# NBAS subunit of NRZ tethering complex (NBAS), Macaca fascicularis

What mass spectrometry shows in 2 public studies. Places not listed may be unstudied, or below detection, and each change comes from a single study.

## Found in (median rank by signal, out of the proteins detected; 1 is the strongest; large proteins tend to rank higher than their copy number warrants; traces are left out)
* cerebral cortex  no. 3100 of 5300 (1 study)
* liver  no. 2900 of 4300 (1 study)
* spinal cord  no. 3300 of 5200 (1 study)